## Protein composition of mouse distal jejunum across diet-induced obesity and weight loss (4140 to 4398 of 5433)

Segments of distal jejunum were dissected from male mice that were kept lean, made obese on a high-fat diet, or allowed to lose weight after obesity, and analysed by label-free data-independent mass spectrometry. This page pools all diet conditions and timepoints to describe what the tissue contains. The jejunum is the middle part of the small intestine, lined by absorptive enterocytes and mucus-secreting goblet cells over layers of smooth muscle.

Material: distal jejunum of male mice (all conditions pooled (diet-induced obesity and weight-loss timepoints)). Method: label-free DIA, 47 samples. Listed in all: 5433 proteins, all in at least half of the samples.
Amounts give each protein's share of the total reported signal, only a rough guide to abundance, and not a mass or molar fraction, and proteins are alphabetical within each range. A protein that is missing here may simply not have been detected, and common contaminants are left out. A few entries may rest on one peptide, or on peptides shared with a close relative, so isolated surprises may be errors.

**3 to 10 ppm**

| gene name | name |
| --- | --- |
| Abhd17b | Alpha/beta hydrolase domain-containing protein 17B |
| Acsf3 | Malonate--CoA ligase ACSF3, mitochondrial |
| Acss2 | Acetyl-coenzyme A synthetase, cytoplasmic |
| Acvr1b | Activin receptor type-1B |
| Add1 | Alpha-adducin |
| Adgre1 | Adhesion G protein-coupled receptor E1 |
| Afg1l | AFG1-like ATPase |
| Ago3 | Protein argonaute-3 |
| Aida | Axin interactor, dorsalization-associated protein |
| Alg3 | Dol-P-Man:Man(5)GlcNAc(2)-PP-Dol alpha-1,3-mannosyltransferase |
| Ankh | Mineralization regulator ANKH |
| Ap4e1 | AP-4 complex subunit epsilon-1 |
| Arhgef5 | Rho guanine nucleotide exchange factor 5 |
| Armh3 | Armadillo-like helical domain-containing protein 3 |
| Arsk | Arylsulfatase K |
| Arvcf | Splicing regulator ARVCF |
| Atg7 | Ubiquitin-like modifier-activating enzyme ATG7 |
| Atp11c | Phospholipid-transporting ATPase 11C |
| Atp6v1d | V-type proton ATPase subunit D |
| Atrx | Transcriptional regulator ATRX |
| Avl9 | Late secretory pathway protein AVL9 homolog |
| Baiap2l2 | BAR/IMD domain-containing adapter protein 2-like 2 |
| Bcap31 | B-cell receptor-associated protein 31 |
| Bcar1 | Breast cancer anti-estrogen resistance protein 1 |
| Bcl2l14 | Apoptosis facilitator Bcl-2-like protein 14 |
| Brat1 | Integrator complex assembly factor BRAT1 |
| Brcc3 | Lys-63-specific deubiquitinase BRCC36 |
| C8a | Complement component C8 alpha chain |
| Cab39l | Calcium-binding protein 39-like |
| Capn9 | Calpain-9 |
| Ccny | Cyclin-Y |
| Cd109 | CD109 antigen |
| Cd180 | CD180 antigen |
| Cd22 | B-cell receptor CD22 |
| Cd276 | CD276 antigen |
| Cetn2 | Centrin-2 |
| Chuk | Inhibitor of nuclear factor kappa-B kinase subunit alpha |
| Clec7a | C-type lectin domain family 7 member A |
| Cndp1 | Beta-Ala-His dipeptidase |
| Cnot10 | CCR4-NOT transcription complex subunit 10 |
| Cnpy3 | Protein canopy homolog 3 |
| Coasy | Bifunctional coenzyme A synthase |
| Cog6 | Conserved oligomeric Golgi complex subunit 6 |
| Cpsf1 | Cleavage and polyadenylation specificity factor subunit 1 |
| Crp | C-reactive protein |
| Cryz | Quinone oxidoreductase |
| Ctnna2 | Catenin alpha-2 |
| Cul3 | Cullin-3 |
| Cyfip2 | Cytoplasmic FMR1-interacting protein 2 |
| Dbn1 | Drebrin |
| Dcxr | L-xylulose reductase |
| Ddr1 | Epithelial discoidin domain-containing receptor 1 |
| Dennd3 | DENN domain-containing protein 3 |
| Dgat2 | Diacylglycerol O-acyltransferase 2 |
| Dicer1 | Endoribonuclease Dicer |
| Dmac2l | ATP synthase subunit s, mitochondrial |
| Dnajb12 | DnaJ homolog subfamily B member 12 |
| Dnajc15 | DnaJ homolog subfamily C member 15 |
| Dop1b | Protein DOP1B |
| Dpp9 | Dipeptidyl peptidase 9 |
| Dpy19l1 | Protein C-mannosyl-transferase DPY19L1 |
| Drap1 | Dr1-associated corepressor |
| Dus1l | tRNA-dihydrouridine(16/17) synthase [NAD(P)(+)]-like |
| Eed | Polycomb protein EED |
| Eif2ak2 | Interferon-induced, double-stranded RNA-activated protein kinase |
| Eif4b | Eukaryotic translation initiation factor 4B |
| Eipr1 | EARP and GARP complex-interacting protein 1 |
| Epsti1 | Epithelial-stromal interaction protein 1 |
| Ergic2 | Endoplasmic reticulum-Golgi intermediate compartment protein 2 |
| Exoc3l4 | Exocyst complex component 3-like protein 4 |
| Exoc8 | Exocyst complex component 8 |
| Exosc2 | Exosome complex component RRP4 |
| Faim | Fas apoptotic inhibitory molecule 1 |
| Fam210b | Protein FAM210B, mitochondrial |
| Fmo4 | Dimethylaniline monooxygenase [N-oxide-forming] 4 |
| Fnbp1l | Formin-binding protein 1-like |
| Focad | Focadhesin |
| Fto | Alpha-ketoglutarate-dependent dioxygenase FTO |
| G3bp1 | Ras GTPase-activating protein-binding protein 1 |
| Galk1 | Galactokinase |
| Gbp2 | Guanylate-binding protein 2 |
| Gdpd5 | Glycerophosphodiester phosphodiesterase domain-containing protein 5 |
| Ggps1 | Geranylgeranyl pyrophosphate synthase |
| Gmpr2 | GMP reductase 2 |
| Golph3l | Golgi phosphoprotein 3-like |
| Gpr107 | Protein GPR107 |
| Gpr180 | Integral membrane protein GPR180 |
| Grm1 | Metabotropic glutamate receptor 1 |
| Gucy1a1 | Guanylate cyclase soluble subunit alpha-1 |
| Guk1 | Guanylate kinase |
| Gys1 | Glycogen [starch] synthase, muscle |
| Herc2 | E3 ubiquitin-protein ligase HERC2 |
| Hfe | Hereditary hemochromatosis protein homolog |
| Hgs | Hepatocyte growth factor-regulated tyrosine kinase substrate |
| Hs1bp3 | HCLS1-binding protein 3 |
| Hspa13 | Heat shock 70 kDa protein 13 |
| Hspa4l | Heat shock 70 kDa protein 4L |
| Icoslg | ICOS ligand |
| Ihh | Indian hedgehog protein |
| Isca1 | Iron-sulfur cluster assembly 1 homolog, mitochondrial |
| Islr | Immunoglobulin superfamily containing leucine-rich repeat protein |
| Jmjd6 | Bifunctional arginine demethylase and lysyl-hydroxylase JMJD6 |
| Kif1c | Kinesin-like protein KIF1C |
| Kit | Mast/stem cell growth factor receptor Kit |
| Klhdc4 | Kelch domain-containing protein 4 |
| Lamb3 | Laminin subunit beta-3 |
| Lamtor5 | Ragulator complex protein LAMTOR5 |
| Lpcat1 | Lysophosphatidylcholine acyltransferase 1 |
| Lsamp | Limbic system-associated membrane protein |
| Maged1 | Melanoma-associated antigen D1 |
| Magi3 | Membrane-associated guanylate kinase, WW and PDZ domain-containing protein 3 |
| Map2k4 | Dual specificity mitogen-activated protein kinase kinase 4 |
| Mapk9 | Mitogen-activated protein kinase 9 |
| Mfn2 | Mitofusin-2 |
| Mgat1 | Alpha-1,3-mannosyl-glycoprotein 2-beta-N-acetylglucosaminyltransferase |
| Mgrn1 | E3 ubiquitin-protein ligase MGRN1 |
| Mia3 | Transport and Golgi organization protein 1 homolog |
| Morc3 | MORC family CW-type zinc finger protein 3 |
| Mprip | Myosin phosphatase Rho-interacting protein |
| Mri1 | Methylthioribose-1-phosphate isomerase |
| Mrpl11 | Large ribosomal subunit protein uL11m |
| Mrpl23 | Large ribosomal subunit protein uL23m |
| Mrps15 | Small ribosomal subunit protein uS15m |
| Mrps22 | Small ribosomal subunit protein mS22 |
| Mrps31 | Small ribosomal subunit protein mS31 |
| Mtmr7 | Phosphatidylinositol-3-phosphate phosphatase MTMR7 |
| Myo1f | Unconventional myosin-If |
| Myo1g | Unconventional myosin-Ig |
| Naa20 | N-alpha-acetyltransferase 20 |
| Ncapd2 | Condensin complex subunit 1 |
| Nck1 | SH2/SH3 adapter protein Nck1 |
| Ndst1 | Bifunctional heparan sulfate N-deacetylase/N-sulfotransferase 1 |
| Ndufaf1 | Complex I intermediate-associated protein 30, mitochondrial |
| Ndufc2 | NADH dehydrogenase [ubiquinone] 1 subunit C2 |
| Nectin3 | Nectin-3 |
| Neu3 | Sialidase-3 |
| Ngef | Ephexin-1 |
| Nmral1 | NmrA-like family domain-containing protein 1 |
| Nop2 | 28S rRNA (cytosine-C(5))-methyltransferase |
| Nosip | Nitric oxide synthase-interacting protein |
| Npnt | Nephronectin |
| Nudcd3 | NudC domain-containing protein 3 |
| Odr4 | Protein odr-4 homolog |
| Osbpl2 | Oxysterol-binding protein-related protein 2 |
| Osbpl6 | Oxysterol-binding protein-related protein 6 |
| P01746 | Ig heavy chain V region 93G7 |
| P01748 | Ig heavy chain V region 23 |
| P2ry14 | P2Y purinoceptor 14 |
| Pacc1 | Proton-activated chloride channel |
| Pacs1 | Phosphofurin acidic cluster sorting protein 1 |
| Parvb | Beta-parvin |
| Pcsk1 | Neuroendocrine convertase 1 |
| Pdgfra | Platelet-derived growth factor receptor alpha |
| Pdk3 | [Pyruvate dehydrogenase (acetyl-transferring)] kinase isozyme 3, mitochondrial |
| Pdlim2 | PDZ and LIM domain protein 2 |
| Pds5b | Sister chromatid cohesion protein PDS5 homolog B |
| Pgs1 | CDP-diacylglycerol--glycerol-3-phosphate 3-phosphatidyltransferase, mitochondrial |
| Pi4ka | Phosphatidylinositol 4-kinase alpha |
| Pip4k2b | Phosphatidylinositol 5-phosphate 4-kinase type-2 beta |
| Plekha2 | Pleckstrin homology domain-containing family A member 2 |
| Polr2a | DNA-directed RNA polymerase II subunit RPB1 |
| Polr2l | DNA-directed RNA polymerases I, II, and III subunit RPABC5 |
| Pomk | Protein O-mannose kinase |
| Ppcs | Phosphopantothenate--cysteine ligase |
| Ppm1b | Protein phosphatase 1B |
| Ppme1 | Protein phosphatase methylesterase 1 |
| Ppox | Protoporphyrinogen oxidase |
| Ppp2r5b | Serine/threonine-protein phosphatase 2A 56 kDa regulatory subunit beta isoform |
| Ppp4r2 | Serine/threonine-protein phosphatase 4 regulatory subunit 2 |
| Proc | Vitamin K-dependent protein C |
| Prpf3 | U4/U6 small nuclear ribonucleoprotein Prp3 |
| Prpf6 | Pre-mRNA-processing factor 6 |
| Prune1 | Exopolyphosphatase PRUNE1 |
| Ptpmt1 | Phosphatidylglycerophosphatase and protein-tyrosine phosphatase 1 |
| Ptprd | Receptor-type tyrosine-protein phosphatase delta |
| Pus1 | Pseudouridylate synthase 1 homolog |
| Pxk | PX domain-containing protein kinase-like protein |
| Rab3gap1 | Rab3 GTPase-activating protein catalytic subunit |
| Rabggtb | Geranylgeranyl transferase type-2 subunit beta |
| Ranbp2 | E3 SUMO-protein ligase RanBP2 |
| Rbm39 | RNA-binding protein 39 |
| Rbmx2 | RNA-binding motif protein, X-linked 2 |
| Reg3a | Regenerating islet-derived protein 3-alpha |
| Rhot2 | Mitochondrial Rho GTPase 2 |
| Ric8a | Chaperone Ric-8A |
| Rnf167 | E3 ubiquitin-protein ligase RNF167 |
| Rnps1 | RNA-binding protein with serine-rich domain 1 |
| Rsl1d1 | Ribosomal L1 domain-containing protein 1 |
| Rusf1 | RUS family member 1 |
| S100a1 | Protein S100-A1 |
| Scaf8 | SR-related and CTD-associated factor 8 |
| Scg2 | Secretogranin-2 |
| Scgn | Secretagogin |
| Scrn3 | Secernin-3 |
| Sdf2 | Stromal cell-derived factor 2 |
| Sdf4 | 45 kDa calcium-binding protein |
| Sec14l1 | SEC14-like protein 1 |
| Shoc2 | Leucine-rich repeat protein SHOC-2 |
| Siglec12 | Sialic acid-binding Ig-like lectin 12 |
| Siglec5 | Sialic acid-binding Ig-like lectin 5 |
| Slc12a9 | Solute carrier family 12 member 9 |
| Slc22a1 | Solute carrier family 22 member 1 |
| Slc25a17 | Peroxisomal membrane protein PMP34 |
| Slc35b3 | Adenosine 3'-phospho 5'-phosphosulfate transporter 2 |
| Slc39a11 | Zinc transporter ZIP11 |
| Slc4a7 | Sodium bicarbonate cotransporter 3 |
| Slc5a8 | Sodium-coupled monocarboxylate transporter 1 |
| Snap47 | Synaptosomal-associated protein 47 |
| Snx12 | Sorting nexin-12 |
| Snx2 | Sorting nexin-2 |
| Snx20 | Sorting nexin-20 |
| Speg | Striated muscle-specific serine/threonine-protein kinase |
| Spen | Msx2-interacting protein |
| St6gal1 | Beta-galactoside alpha-2,6-sialyltransferase 1 |
| Stam | Signal transducing adapter molecule 1 |
| Stap2 | Signal-transducing adaptor protein 2 |
| Stat2 | Signal transducer and activator of transcription 2 |
| Stk38 | Serine/threonine-protein kinase 38 |
| Swap70 | Switch-associated protein 70 |
| Tatdn1 | Deoxyribonuclease TATDN1 |
| Terf2 | Telomeric repeat-binding factor 2 |
| Tgfb1i1 | Transforming growth factor beta-1-induced transcript 1 protein |
| Tmc4 | Voltage-gated chloride channel TMC4 |
| Tmc5 | Transmembrane channel-like protein 5 |
| Tmed1 | Transmembrane emp24 domain-containing protein 1 |
| Tmem126b | Complex I assembly factor TMEM126B, mitochondrial |
| Tmem168 | Transmembrane protein 168 |
| Tmem214 | Transmembrane protein 214 |
| Tmem54 | Transmembrane protein 54 |
| Tnfaip8 | Tumor necrosis factor alpha-induced protein 8 |
| Tnpo2 | Transportin-2 |
| Tomm70 | Mitochondrial import receptor subunit TOM70 |
| Tor1b | Torsin-1B |
| Tpbg | Trophoblast glycoprotein |
| Trappc5 | Trafficking protein particle complex subunit 5 |
| Trrap | Transformation/transcription domain-associated protein |
| Ttc39b | Tetratricopeptide repeat protein 39B |
| Ttll12 | Tubulin--tyrosine ligase-like protein 12 |
| Ube4a | Ubiquitin conjugation factor E4 A |
| Uchl3 | Ubiquitin carboxyl-terminal hydrolase isozyme L3 |
| Ufl1 | E3 UFM1-protein ligase 1 |
| Ugt1a9 | UDP-glucuronosyltransferase 1A9 |
| Usp24 | Ubiquitin carboxyl-terminal hydrolase 24 |
| Usp47 | Ubiquitin carboxyl-terminal hydrolase 47 |
| Vps45 | Vacuolar protein sorting-associated protein 45 |
| Vsnl1 | Visinin-like protein 1 |
| Wac | WW domain-containing adapter protein with coiled-coil |
| Wapl | Wings apart-like protein homolog |
| Wdr3 | WD repeat-containing protein 3 |
| Wdr33 | pre-mRNA 3' end processing protein WDR33 |
| Wdr37 | WD repeat-containing protein 37 |
| Wrnip1 | ATPase WRNIP1 |
| Wwp1 | NEDD4-like E3 ubiquitin-protein ligase WWP1 |
| Ybx3 | Y-box-binding protein 3 |
| Zbtb33 | Transcriptional regulator Kaiso |
| Zdhhc20 | Palmitoyltransferase ZDHHC20 |
| Znfx1 | NFX1-type zinc finger-containing protein 1 |
| Zw10 | Centromere/kinetochore protein zw10 homolog |
| Zyg11b | Protein zyg-11 homolog B |